Rattus norvegicus Ubiquitin-conjugating enzyme E2 D1 (Ube2d1)

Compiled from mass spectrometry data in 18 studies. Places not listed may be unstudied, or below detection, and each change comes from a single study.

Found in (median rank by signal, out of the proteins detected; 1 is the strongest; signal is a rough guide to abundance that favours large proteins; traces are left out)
  skeletal muscle — rank 400 of 1700 (1 study)
  cortical neurons — rank 1500 of 3300 (2 studies, 1100 to 1900)
  heart — rank 2300 of 5300 (2 studies, 1900 to 2700)
  spinal cord — rank 2700 of 5700 (4 studies, 980 to 3800)
  nucleus accumbens — rank 2900 of 5900 (2 studies, 2700 to 3100)
  hippocampus — rank 3500 of 8000 (3 studies, 2800 to 5100)
  brain — rank 3100 of 5500 (2 studies, 1900 to 4300)
  cardiomyocytes — rank 3100 of 5500 (1 study)
  medial prefrontal cortex — rank 3000 of 4500 (1 study)
  heart primordium — rank 3800 of 7200 (1 study)
  primitive heart tube — rank 4200 of 7100 (1 study)
  frontal cortex — rank 4600 of 6700 (1 study)

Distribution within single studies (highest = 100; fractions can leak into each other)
  skeletal muscle 100, brain 9, heart 7, spleen 3, down to lung 2

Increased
  1 day of differentiation vs undifferentiated myoblasts — membrane-enriched fraction of rat L6 myoblast cell line differentiated into myotubes — 1.8x (n=3)
  3 days of differentiation vs undifferentiated myoblasts — membrane-enriched fraction of rat L6 myoblast cell line differentiated into myotubes — 2.2x (n=3)
  7-day myotubes vs undifferentiated myoblasts — membrane-enriched fraction of rat L6 myoblast cell line differentiated into myotubes — 3x (n=3)

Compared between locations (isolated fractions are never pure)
  skeletal muscle vs heart — Rattus norvegicus — 18x higher (n=8, technical repeats)